Title: Proteome of neuromelanin granules laser-microdissected from human post-mortem substantia nigra (1 to 221 of 1774)

Neuromelanin granules are pigment-containing organelles of lysosomal origin that build up with age in dopaminergic neurons of the substantia nigra. Granules were cut out of post-mortem midbrain sections from control donors by laser microdissection for protein identification.

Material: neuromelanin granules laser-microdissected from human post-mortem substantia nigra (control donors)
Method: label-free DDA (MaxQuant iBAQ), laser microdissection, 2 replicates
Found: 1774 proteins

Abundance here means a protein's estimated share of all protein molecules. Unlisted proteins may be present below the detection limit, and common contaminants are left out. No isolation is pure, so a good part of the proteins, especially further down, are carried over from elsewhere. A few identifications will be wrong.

{"gene": "PLP1", "name": "Myelin proteolipid protein", "amount (ppm)": 40000, "detected_in": "2/2"}
{"gene": "HBA1", "name": "Hemoglobin subunit alpha", "amount (ppm)": 31000, "detected_in": "2/2"}
{"gene": "TUBA1A/TUBA3D/TUBA3C/…", "name": "Tubulin alpha-1A chain", "amount (ppm)": 27000, "detected_in": "2/2"}
{"gene": "HBB", "name": "Hemoglobin subunit beta", "amount (ppm)": 27000, "detected_in": "2/2"}
{"gene": "MBP", "name": "Myelin basic protein", "amount (ppm)": 21000, "detected_in": "2/2"}
{"gene": "GFAP", "name": "Glial fibrillary acidic protein", "amount (ppm)": 17000, "detected_in": "2/2"}
{"gene": "CTSD", "name": "Cathepsin D", "amount (ppm)": 15000, "detected_in": "2/2"}
{"gene": "H2AC18/H2AC11/H2AC14/…", "name": "Histone H2A type 2-A", "amount (ppm)": 15000, "detected_in": "2/2"}
{"gene": "FTL", "name": "Ferritin light chain", "amount (ppm)": 13000, "detected_in": "2/2"}
{"gene": "ACTB/ACTG1", "name": "Actin, cytoplasmic 1", "amount (ppm)": 13000, "detected_in": "2/2"}
{"gene": "ATP5F1A", "name": "ATP synthase F(1) complex subunit alpha, mitochondrial", "amount (ppm)": 13000, "detected_in": "2/2"}
{"gene": "CKB", "name": "Creatine kinase B-type", "amount (ppm)": 11000, "detected_in": "2/2"}
{"gene": "ENO1", "name": "Alpha-enolase", "amount (ppm)": 10000, "detected_in": "2/2"}
{"gene": "UCHL1", "name": "Ubiquitin carboxyl-terminal hydrolase isozyme L1", "amount (ppm)": 10000, "detected_in": "2/2"}
{"gene": "EPDR1", "name": "Mammalian ependymin-related protein 1", "amount (ppm)": 9200, "detected_in": "2/2"}
{"gene": "CTSB", "name": "Cathepsin B", "amount (ppm)": 9200, "detected_in": "2/2"}
{"gene": "ATP5F1D", "name": "ATP synthase F(1) complex subunit delta, mitochondrial", "amount (ppm)": 8200, "detected_in": "2/2"}
{"gene": "YWHAE", "name": "14-3-3 protein epsilon", "amount (ppm)": 8100, "detected_in": "2/2"}
{"gene": "PSAP", "name": "Prosaposin", "amount (ppm)": 7900, "detected_in": "2/2"}
{"gene": "EEF1A1/EEF1A1P5", "name": "Elongation factor 1-alpha 1", "amount (ppm)": 7900, "detected_in": "2/2"}
{"gene": "LDHB", "name": "L-lactate dehydrogenase B chain", "amount (ppm)": 7600, "detected_in": "2/2"}
{"gene": "PEBP1", "name": "Phosphatidylethanolamine-binding protein 1", "amount (ppm)": 7400, "detected_in": "2/2"}
{"gene": "ASAH1", "name": "Acid ceramidase", "amount (ppm)": 7200, "detected_in": "2/2"}
{"gene": "ATP5F1B", "name": "ATP synthase F(1) complex subunit beta, mitochondrial", "amount (ppm)": 6900, "detected_in": "2/2"}
{"gene": "RPS27A/UBC/UBB", "name": "Ubiquitin-ribosomal protein eS31 fusion protein", "amount (ppm)": 6800, "detected_in": "2/2"}
{"gene": "PRDX1", "name": "Peroxiredoxin-1", "amount (ppm)": 6700, "detected_in": "2/2"}
{"gene": "PKM", "name": "Pyruvate kinase PKM", "amount (ppm)": 6700, "detected_in": "2/2"}
{"gene": "SLC25A5", "name": "ADP/ATP translocase 2", "amount (ppm)": 6000, "detected_in": "2/2"}
{"gene": "TUBB4B", "name": "Tubulin beta-4B chain", "amount (ppm)": 6000, "detected_in": "2/2"}
{"gene": "H2BC3/H2BC21/H2BC17/…", "name": "Histone H2B type 1-B", "amount (ppm)": 5800, "detected_in": "2/2"}
{"gene": "HSP90AA1", "name": "Heat shock protein HSP 90-alpha", "amount (ppm)": 5400, "detected_in": "2/2"}
{"gene": "PRDX2", "name": "Peroxiredoxin-2", "amount (ppm)": 5100, "detected_in": "2/2"}
{"gene": "VDAC1", "name": "Non-selective voltage-gated ion channel VDAC1", "amount (ppm)": 5000, "detected_in": "2/2"}
{"gene": "PURA", "name": "Transcriptional activator protein Pur-alpha", "amount (ppm)": 5000, "detected_in": "2/2"}
{"gene": "PPIA", "name": "Peptidyl-prolyl cis-trans isomerase A", "amount (ppm)": 5000, "detected_in": "2/2"}
{"gene": "H4C1", "name": "Histone H4", "amount (ppm)": 4800, "detected_in": "2/2"}
{"gene": "H3-7", "name": "Histone H3-7", "amount (ppm)": 4800, "detected_in": "2/2"}
{"gene": "HSPE1", "name": "10 kDa heat shock protein, mitochondrial", "amount (ppm)": 4700, "detected_in": "2/2"}
{"gene": "ATP5ME", "name": "ATP synthase F(0) complex subunit e, mitochondrial", "amount (ppm)": 4700, "detected_in": "2/2"}
{"gene": "MDH2", "name": "Malate dehydrogenase, mitochondrial", "amount (ppm)": 4500, "detected_in": "2/2"}
{"gene": "TMSB4X", "name": "Thymosin beta-4", "amount (ppm)": 4500, "detected_in": "2/2"}
{"gene": "FTH1", "name": "Ferritin heavy chain", "amount (ppm)": 4400, "detected_in": "2/2"}
{"gene": "ENO2", "name": "Gamma-enolase", "amount (ppm)": 4400, "detected_in": "2/2"}
{"gene": "VDAC2", "name": "Non-selective voltage-gated ion channel VDAC2", "amount (ppm)": 4000, "detected_in": "2/2"}
{"gene": "ALDOA", "name": "Fructose-bisphosphate aldolase A", "amount (ppm)": 3800, "detected_in": "2/2"}
{"gene": "PCP4", "name": "Calmodulin regulator protein PCP4", "amount (ppm)": 3600, "detected_in": "2/2"}
{"gene": "ALDH2", "name": "Aldehyde dehydrogenase, mitochondrial", "amount (ppm)": 3600, "detected_in": "2/2"}
{"gene": "CYCS", "name": "Cytochrome c", "amount (ppm)": 3600, "detected_in": "2/2"}
{"gene": "PRCC", "name": "Proline-rich protein PRCC", "amount (ppm)": 3500, "detected_in": "1/2"}
{"gene": "ALDOC", "name": "Fructose-bisphosphate aldolase C", "amount (ppm)": 3400, "detected_in": "2/2"}
{"gene": "LDHA", "name": "L-lactate dehydrogenase A chain", "amount (ppm)": 3400, "detected_in": "2/2"}
{"gene": "GNB1", "name": "Guanine nucleotide-binding protein G(I)/G(S)/G(T) subunit beta-1", "amount (ppm)": 3400, "detected_in": "2/2"}
{"gene": "BASP1", "name": "Brain acid soluble protein 1", "amount (ppm)": 3400, "detected_in": "2/2"}
{"gene": "YWHAZ", "name": "14-3-3 protein zeta/delta", "amount (ppm)": 3300, "detected_in": "2/2"}
{"gene": "ATP5PO", "name": "ATP synthase peripheral stalk subunit OSCP, mitochondrial", "amount (ppm)": 3300, "detected_in": "2/2"}
{"gene": "MDH1", "name": "Malate dehydrogenase, cytoplasmic", "amount (ppm)": 3200, "detected_in": "2/2"}
{"gene": "NEFL", "name": "Neurofilament light polypeptide", "amount (ppm)": 3200, "detected_in": "2/2"}
{"gene": "ATP5MK", "name": "ATP synthase F(0) complex subunit k, mitochondrial", "amount (ppm)": 3200, "detected_in": "2/2"}
{"gene": "COX5B", "name": "Cytochrome c oxidase subunit 5B, mitochondrial", "amount (ppm)": 3100, "detected_in": "2/2"}
{"gene": "ATP1B1", "name": "Sodium/potassium-transporting ATPase subunit beta-1", "amount (ppm)": 3000, "detected_in": "2/2"}
{"gene": "COX7A2", "name": "Cytochrome c oxidase subunit 7A2, mitochondrial", "amount (ppm)": 3000, "detected_in": "2/2"}
{"gene": "COX6C", "name": "Cytochrome c oxidase subunit 6C", "amount (ppm)": 3000, "detected_in": "2/2"}
{"gene": "RPL18", "name": "Large ribosomal subunit protein eL18", "amount (ppm)": 3000, "detected_in": "2/2"}
{"gene": "RPS20", "name": "Small ribosomal subunit protein uS10", "amount (ppm)": 3000, "detected_in": "2/2"}
{"gene": "ATP5F1C", "name": "ATP synthase F(1) complex subunit gamma, mitochondrial", "amount (ppm)": 2900, "detected_in": "2/2"}
{"gene": "RPS9", "name": "Small ribosomal subunit protein uS4", "amount (ppm)": 2900, "detected_in": "2/2"}
{"gene": "TUBB2B", "name": "Tubulin beta-2B chain", "amount (ppm)": 2900, "detected_in": "2/2"}
{"gene": "FARSB", "name": "Phenylalanine--tRNA ligase beta subunit", "amount (ppm)": 2800, "detected_in": "2/2"}
{"gene": "PMP2", "name": "Myelin P2 protein", "amount (ppm)": 2800, "detected_in": "2/2"}
{"gene": "TPPP", "name": "Tubulin polymerization-promoting protein", "amount (ppm)": 2800, "detected_in": "2/2"}
{"gene": "CFL1", "name": "Cofilin-1", "amount (ppm)": 2800, "detected_in": "2/2"}
{"gene": "RPL7A", "name": "Large ribosomal subunit protein eL8", "amount (ppm)": 2800, "detected_in": "2/2"}
{"gene": "GLUD1/GLUD2", "name": "Glutamate dehydrogenase 1, mitochondrial", "amount (ppm)": 2800, "detected_in": "2/2"}
{"gene": "CBLN1", "name": "Cerebellin-1", "amount (ppm)": 2800, "detected_in": "2/2"}
{"gene": "ALB", "name": "Albumin", "amount (ppm)": 2800, "detected_in": "2/2"}
{"gene": "MT-CO2", "name": "Cytochrome c oxidase subunit 2", "amount (ppm)": 2700, "detected_in": "2/2"}
{"gene": "DPYSL2", "name": "Dihydropyrimidinase-related protein 2", "amount (ppm)": 2700, "detected_in": "2/2"}
{"gene": "EEF1B2", "name": "Elongation factor 1-beta", "amount (ppm)": 2700, "detected_in": "2/2"}
{"gene": "THY1", "name": "Thy-1 membrane glycoprotein", "amount (ppm)": 2600, "detected_in": "2/2"}
{"gene": "ATP5MG", "name": "ATP synthase F(0) complex subunit g, mitochondrial", "amount (ppm)": 2600, "detected_in": "2/2"}
{"gene": "CNP", "name": "2',3'-cyclic-nucleotide 3'-phosphodiesterase", "amount (ppm)": 2500, "detected_in": "2/2"}
{"gene": "RPL12", "name": "Large ribosomal subunit protein uL11", "amount (ppm)": 2500, "detected_in": "2/2"}
{"gene": "PRDX6", "name": "Peroxiredoxin-6", "amount (ppm)": 2500, "detected_in": "2/2"}
{"gene": "RPL22", "name": "Large ribosomal subunit protein eL22", "amount (ppm)": 2500, "detected_in": "2/2"}
{"gene": "RPL34", "name": "Large ribosomal subunit protein eL34", "amount (ppm)": 2500, "detected_in": "2/2"}
{"gene": "NRGN", "name": "Neurogranin", "amount (ppm)": 2400, "detected_in": "2/2"}
{"gene": "EEF1G", "name": "Elongation factor 1-gamma", "amount (ppm)": 2400, "detected_in": "2/2"}
{"gene": "COX5A", "name": "Cytochrome c oxidase subunit 5A, mitochondrial", "amount (ppm)": 2400, "detected_in": "2/2"}
{"gene": "RPL31", "name": "Large ribosomal subunit protein eL31", "amount (ppm)": 2400, "detected_in": "2/2"}
{"gene": "RPL27", "name": "Large ribosomal subunit protein eL27", "amount (ppm)": 2300, "detected_in": "2/2"}
{"gene": "H1-4/H1-2/H1-3", "name": "Histone H1.4", "amount (ppm)": 2300, "detected_in": "2/2"}
{"gene": "RPL14", "name": "Large ribosomal subunit protein eL14", "amount (ppm)": 2300, "detected_in": "2/2"}
{"gene": "GGH", "name": "Gamma-glutamyl hydrolase", "amount (ppm)": 2200, "detected_in": "2/2"}
{"gene": "RPS25", "name": "Small ribosomal subunit protein eS25", "amount (ppm)": 2200, "detected_in": "2/2"}
{"gene": "S100A13", "name": "Protein S100-A13", "amount (ppm)": 2200, "detected_in": "2/2"}
{"gene": "ATP5F1E/ATP5F1EP2", "name": "ATP synthase F(1) complex subunit epsilon, mitochondrial", "amount (ppm)": 2200, "detected_in": "2/2"}
{"gene": "PLD3", "name": "5'-3' exonuclease PLD3", "amount (ppm)": 2200, "detected_in": "2/2"}
{"gene": "RPLP2", "name": "Large ribosomal subunit protein P2", "amount (ppm)": 2200, "detected_in": "2/2"}
{"gene": "TUBA1B", "name": "Tubulin alpha-1B chain", "amount (ppm)": 2100, "detected_in": "2/2"}
{"gene": "SOD1", "name": "Superoxide dismutase [Cu-Zn]", "amount (ppm)": 2100, "detected_in": "2/2"}
{"gene": "RPS26/RPS26P11", "name": "Small ribosomal subunit protein eS26", "amount (ppm)": 2100, "detected_in": "2/2"}
{"gene": "SKP1", "name": "S-phase kinase-associated protein 1", "amount (ppm)": 2100, "detected_in": "2/2"}
{"gene": "RIDA", "name": "2-iminobutanoate/2-iminopropanoate deaminase", "amount (ppm)": 2100, "detected_in": "2/2"}
{"gene": "RPS3", "name": "Small ribosomal subunit protein uS3", "amount (ppm)": 2100, "detected_in": "2/2"}
{"gene": "RPL27A", "name": "Large ribosomal subunit protein uL15", "amount (ppm)": 2100, "detected_in": "2/2"}
{"gene": "HSPA8", "name": "Heat shock cognate 71 kDa protein", "amount (ppm)": 2000, "detected_in": "2/2"}
{"gene": "ATP5MF", "name": "ATP synthase F(0) complex subunit f, mitochondrial", "amount (ppm)": 2000, "detected_in": "2/2"}
{"gene": "GAP43", "name": "Neuromodulin", "amount (ppm)": 2000, "detected_in": "2/2"}
{"gene": "RPL23A", "name": "Large ribosomal subunit protein uL23", "amount (ppm)": 2000, "detected_in": "2/2"}
{"gene": "GNAO1", "name": "Guanine nucleotide-binding protein G(o) subunit alpha", "amount (ppm)": 2000, "detected_in": "2/2"}
{"gene": "HSPD1", "name": "60 kDa heat shock protein, mitochondrial", "amount (ppm)": 2000, "detected_in": "2/2"}
{"gene": "S100A1", "name": "Protein S100-A1", "amount (ppm)": 2000, "detected_in": "2/2"}
{"gene": "ATP5PD", "name": "ATP synthase peripheral stalk subunit d, mitochondrial", "amount (ppm)": 2000, "detected_in": "2/2"}
{"gene": "RPLP0/RPLP0P6", "name": "Large ribosomal subunit protein uL10", "amount (ppm)": 1900, "detected_in": "2/2"}
{"gene": "GOT1", "name": "Aspartate aminotransferase, cytoplasmic", "amount (ppm)": 1900, "detected_in": "2/2"}
{"gene": "RPS16", "name": "Small ribosomal subunit protein uS9", "amount (ppm)": 1800, "detected_in": "2/2"}
{"gene": "GOT2", "name": "Aspartate aminotransferase, mitochondrial", "amount (ppm)": 1800, "detected_in": "2/2"}
{"gene": "VAMP3", "name": "Vesicle-associated membrane protein 3", "amount (ppm)": 1800, "detected_in": "2/2"}
{"gene": "HSP90AB1/HSP90AB3P", "name": "Heat shock protein HSP 90-beta", "amount (ppm)": 1800, "detected_in": "2/2"}
{"gene": "TPI1", "name": "Triosephosphate isomerase", "amount (ppm)": 1800, "detected_in": "2/2"}
{"gene": "FARSA", "name": "Phenylalanine--tRNA ligase alpha subunit", "amount (ppm)": 1800, "detected_in": "2/2"}
{"gene": "HK1", "name": "Hexokinase-1", "amount (ppm)": 1800, "detected_in": "2/2"}
{"gene": "STXBP1", "name": "Syntaxin-binding protein 1", "amount (ppm)": 1700, "detected_in": "2/2"}
{"gene": "RPSA/RPSA2", "name": "Small ribosomal subunit protein uS2", "amount (ppm)": 1700, "detected_in": "2/2"}
{"gene": "RPL6", "name": "Large ribosomal subunit protein eL6", "amount (ppm)": 1700, "detected_in": "2/2"}
{"gene": "RPL29", "name": "Large ribosomal subunit protein eL29", "amount (ppm)": 1700, "detected_in": "2/2"}
{"gene": "NDUFA4", "name": "Cytochrome c oxidase subunit NDUFA4", "amount (ppm)": 1600, "detected_in": "2/2"}
{"gene": "COX4I1", "name": "Cytochrome c oxidase subunit 4 isoform 1, mitochondrial", "amount (ppm)": 1600, "detected_in": "2/2"}
{"gene": "HSP90B1", "name": "Endoplasmin", "amount (ppm)": 1600, "detected_in": "2/2"}
{"gene": "INA", "name": "Alpha-internexin", "amount (ppm)": 1600, "detected_in": "2/2"}
{"gene": "S100B", "name": "Protein S100-B", "amount (ppm)": 1600, "detected_in": "2/2"}
{"gene": "RPS14", "name": "Small ribosomal subunit protein uS11", "amount (ppm)": 1600, "detected_in": "2/2"}
{"gene": "YWHAB", "name": "14-3-3 protein beta/alpha", "amount (ppm)": 1600, "detected_in": "2/2"}
{"gene": "MIF", "name": "Macrophage migration inhibitory factor", "amount (ppm)": 1600, "detected_in": "2/2"}
{"gene": "PCSK1N", "name": "ProSAAS", "amount (ppm)": 1600, "detected_in": "2/2"}
{"gene": "TUBA4A", "name": "Tubulin alpha-4A chain", "amount (ppm)": 1600, "detected_in": "2/2"}
{"gene": "ARF3/ARF1", "name": "ADP-ribosylation factor 3", "amount (ppm)": 1500, "detected_in": "2/2"}
{"gene": "HSPA9", "name": "Stress-70 protein, mitochondrial", "amount (ppm)": 1500, "detected_in": "2/2"}
{"gene": "CRYAB", "name": "Alpha-crystallin B chain", "amount (ppm)": 1500, "detected_in": "2/2"}
{"gene": "CKMT1A", "name": "Creatine kinase U-type, mitochondrial", "amount (ppm)": 1500, "detected_in": "2/2"}
{"gene": "CA2", "name": "Carbonic anhydrase 2", "amount (ppm)": 1500, "detected_in": "2/2"}
{"gene": "GDI1", "name": "Rab GDP dissociation inhibitor alpha", "amount (ppm)": 1500, "detected_in": "2/2"}
{"gene": "RPLP1", "name": "Large ribosomal subunit protein P1", "amount (ppm)": 1500, "detected_in": "2/2"}
{"gene": "PGRMC1", "name": "Membrane-associated progesterone receptor component 1", "amount (ppm)": 1400, "detected_in": "2/2"}
{"gene": "HBD", "name": "Hemoglobin subunit delta", "amount (ppm)": 1400, "detected_in": "2/2"}
{"gene": "HNRNPA2B1", "name": "Heterogeneous nuclear ribonucleoproteins A2/B1", "amount (ppm)": 1400, "detected_in": "2/2"}
{"gene": "ATP1A3", "name": "Sodium/potassium-transporting ATPase subunit alpha-3", "amount (ppm)": 1400, "detected_in": "2/2"}
{"gene": "MAP1LC3B/MAP1LC3B2/MAP1LC3A", "name": "Microtubule-associated protein 1 light chain 3 beta", "amount (ppm)": 1400, "detected_in": "2/2"}
{"gene": "H2BC13/H2BC9/H2BC15/…", "name": "Histone H2B type 1-L", "amount (ppm)": 1400, "detected_in": "2/2"}
{"gene": "SNCA", "name": "Alpha-synuclein", "amount (ppm)": 1400, "detected_in": "2/2"}
{"gene": "HSPA5", "name": "Endoplasmic reticulum chaperone BiP", "amount (ppm)": 1400, "detected_in": "2/2"}
{"gene": "SLC25A6", "name": "ADP/ATP translocase 3", "amount (ppm)": 1400, "detected_in": "2/2"}
{"gene": "RAB7A", "name": "Ras-related protein Rab-7a", "amount (ppm)": 1400, "detected_in": "2/2"}
{"gene": "MARCKS", "name": "Myristoylated alanine-rich C-kinase substrate", "amount (ppm)": 1400, "detected_in": "2/2"}
{"gene": "PPT1", "name": "Palmitoyl-protein thioesterase 1", "amount (ppm)": 1400, "detected_in": "2/2"}
{"gene": "SCARB2", "name": "Lysosome membrane protein 2", "amount (ppm)": 1400, "detected_in": "2/2"}
{"gene": "TUFM", "name": "Elongation factor Tu, mitochondrial", "amount (ppm)": 1400, "detected_in": "2/2"}
{"gene": "QDPR", "name": "Dihydropteridine reductase", "amount (ppm)": 1400, "detected_in": "2/2"}
{"gene": "RPS15A", "name": "Small ribosomal subunit protein uS8", "amount (ppm)": 1300, "detected_in": "2/2"}
{"gene": "PRDX3", "name": "Thioredoxin-dependent peroxide reductase, mitochondrial", "amount (ppm)": 1300, "detected_in": "2/2"}
{"gene": "LGALS1", "name": "Galectin-1", "amount (ppm)": 1300, "detected_in": "2/2"}
{"gene": "RPS8", "name": "Small ribosomal subunit protein eS8", "amount (ppm)": 1300, "detected_in": "2/2"}
{"gene": "PHB2", "name": "Prohibitin-2", "amount (ppm)": 1300, "detected_in": "2/2"}
{"gene": "RPS6", "name": "Small ribosomal subunit protein eS6", "amount (ppm)": 1300, "detected_in": "2/2"}
{"gene": "CISD1", "name": "CDGSH iron-sulfur domain-containing protein 1", "amount (ppm)": 1300, "detected_in": "2/2"}
{"gene": "FBXO2", "name": "F-box only protein 2", "amount (ppm)": 1300, "detected_in": "2/2"}
{"gene": "ACO2", "name": "Aconitate hydratase, mitochondrial", "amount (ppm)": 1300, "detected_in": "2/2"}
{"gene": "RPS18", "name": "Small ribosomal subunit protein uS13", "amount (ppm)": 1300, "detected_in": "2/2"}
{"gene": "PFN1", "name": "Profilin-1", "amount (ppm)": 1300, "detected_in": "2/2"}
{"gene": "VDAC3", "name": "Non-selective voltage-gated ion channel VDAC3", "amount (ppm)": 1300, "detected_in": "2/2"}
{"gene": "RPS19", "name": "Small ribosomal subunit protein eS19", "amount (ppm)": 1300, "detected_in": "2/2"}
{"gene": "MAPRE3", "name": "Microtubule-associated protein RP/EB family member 3", "amount (ppm)": 1300, "detected_in": "2/2"}
{"gene": "SOD2", "name": "Superoxide dismutase [Mn], mitochondrial", "amount (ppm)": 1200, "detected_in": "2/2"}
{"gene": "PARK7", "name": "Parkinson disease protein 7", "amount (ppm)": 1200, "detected_in": "2/2"}
{"gene": "DYNLL2", "name": "Dynein light chain 2, cytoplasmic", "amount (ppm)": 1200, "detected_in": "2/2"}
{"gene": "RAB3A", "name": "Ras-related protein Rab-3A", "amount (ppm)": 1200, "detected_in": "2/2"}
{"gene": "SLC25A11", "name": "Mitochondrial 2-oxoglutarate/malate carrier protein", "amount (ppm)": 1200, "detected_in": "2/2"}
{"gene": "RAB6A", "name": "Ras-related protein Rab-6A", "amount (ppm)": 1200, "detected_in": "2/2"}
{"gene": "PDIA3", "name": "Protein disulfide-isomerase A3", "amount (ppm)": 1200, "detected_in": "2/2"}
{"gene": "RAC1/RAC2", "name": "Ras-related C3 botulinum toxin substrate 1", "amount (ppm)": 1200, "detected_in": "2/2"}
{"gene": "RPL13", "name": "Large ribosomal subunit protein eL13", "amount (ppm)": 1200, "detected_in": "2/2"}
{"gene": "ACOT13", "name": "Acyl-coenzyme A thioesterase 13", "amount (ppm)": 1200, "detected_in": "2/2"}
{"gene": "PRDX5", "name": "Peroxiredoxin-5, mitochondrial", "amount (ppm)": 1200, "detected_in": "2/2"}
{"gene": "PFN2", "name": "Profilin", "amount (ppm)": 1200, "detected_in": "2/2"}
{"gene": "RPL7", "name": "Large ribosomal subunit protein uL30", "amount (ppm)": 1200, "detected_in": "2/2"}
{"gene": "CS", "name": "Citrate synthase, mitochondrial", "amount (ppm)": 1200, "detected_in": "2/2"}
{"gene": "YWHAH", "name": "14-3-3 protein eta", "amount (ppm)": 1100, "detected_in": "2/2"}
{"gene": "CSTB", "name": "Cystatin-B", "amount (ppm)": 1100, "detected_in": "2/2"}
{"gene": "SNCB", "name": "Beta-synuclein", "amount (ppm)": 1100, "detected_in": "2/2"}
{"gene": "GAPDH", "name": "Glyceraldehyde-3-phosphate dehydrogenase", "amount (ppm)": 1100, "detected_in": "2/2"}
{"gene": "ELAVL2", "name": "ELAV-like protein 2", "amount (ppm)": 1100, "detected_in": "2/2"}
{"gene": "RPL35", "name": "Large ribosomal subunit protein uL29", "amount (ppm)": 1100, "detected_in": "2/2"}
{"gene": "CRYM", "name": "Ketimine reductase mu-crystallin", "amount (ppm)": 1100, "detected_in": "2/2"}
{"gene": "PGK1", "name": "Phosphoglycerate kinase 1", "amount (ppm)": 1100, "detected_in": "2/2"}
{"gene": "NEFM", "name": "Neurofilament medium polypeptide", "amount (ppm)": 1100, "detected_in": "2/2"}
{"gene": "STX1B", "name": "Syntaxin-1B", "amount (ppm)": 1100, "detected_in": "2/2"}
{"gene": "RPS13", "name": "Small ribosomal subunit protein uS15", "amount (ppm)": 1100, "detected_in": "2/2"}
{"gene": "RPL26", "name": "Large ribosomal subunit protein uL24", "amount (ppm)": 1100, "detected_in": "2/2"}
{"gene": "CANX", "name": "Calnexin", "amount (ppm)": 1100, "detected_in": "2/2"}
{"gene": "ALDH1A1", "name": "Aldehyde dehydrogenase 1A1", "amount (ppm)": 1100, "detected_in": "2/2"}
{"gene": "ACYP2", "name": "Acylphosphatase-2", "amount (ppm)": 1100, "detected_in": "2/2"}
{"gene": "CALM3/CALM2/CALM1", "name": "Calmodulin-3", "amount (ppm)": 1000, "detected_in": "2/2"}
{"gene": "SLC25A4", "name": "ADP/ATP translocase 1", "amount (ppm)": 1000, "detected_in": "2/2"}
{"gene": "GSTP1", "name": "Glutathione S-transferase P", "amount (ppm)": 1000, "detected_in": "2/2"}
{"gene": "NSF", "name": "Vesicle-fusing ATPase", "amount (ppm)": 1000, "detected_in": "2/2"}
{"gene": "YWHAG", "name": "14-3-3 protein gamma", "amount (ppm)": 1000, "detected_in": "2/2"}
{"gene": "UQCRC1", "name": "Cytochrome b-c1 complex subunit 1, mitochondrial", "amount (ppm)": 1000, "detected_in": "2/2"}
{"gene": "DBI", "name": "Acyl-CoA-binding protein", "amount (ppm)": 1000, "detected_in": "2/2"}
{"gene": "SIAE", "name": "Sialate O-acetylesterase", "amount (ppm)": 980, "detected_in": "2/2"}
{"gene": "RPS7", "name": "Small ribosomal subunit protein eS7", "amount (ppm)": 980, "detected_in": "2/2"}
{"gene": "APOD", "name": "Apolipoprotein D", "amount (ppm)": 970, "detected_in": "2/2"}
{"gene": "RAB11B", "name": "Ras-related protein Rab-11B", "amount (ppm)": 960, "detected_in": "2/2"}
{"gene": "PGAM1", "name": "Phosphoglycerate mutase 1", "amount (ppm)": 960, "detected_in": "2/2"}
{"gene": "HADHB", "name": "Trifunctional enzyme subunit beta, mitochondrial", "amount (ppm)": 950, "detected_in": "2/2"}
{"gene": "RPL13A/RPL13AP3", "name": "Large ribosomal subunit protein uL13", "amount (ppm)": 950, "detected_in": "2/2"}
{"gene": "IGKC", "name": "Immunoglobulin kappa constant", "amount (ppm)": 940, "detected_in": "2/2"}
{"gene": "MOG", "name": "Myelin-oligodendrocyte glycoprotein", "amount (ppm)": 940, "detected_in": "2/2"}
{"gene": "VAT1L", "name": "Synaptic vesicle membrane protein VAT-1 homolog-like", "amount (ppm)": 930, "detected_in": "2/2"}
{"gene": "ANXA6", "name": "Annexin A6", "amount (ppm)": 930, "detected_in": "2/2"}
{"gene": "RPS2", "name": "Small ribosomal subunit protein uS5", "amount (ppm)": 930, "detected_in": "2/2"}
{"gene": "PHB1", "name": "Prohibitin 1", "amount (ppm)": 930, "detected_in": "2/2"}

Lysosomal proteins such as cathepsins D and B, prosaposin and acid ceramidase rank high, together with ferritin light and heavy chains. This fits the lysosomal nature and iron-binding of the granules. Myelin proteins, GFAP and haemoglobin are also prominent, most likely carried over from the surrounding tissue and blood during microdissection, so their rank should not be read as granule content.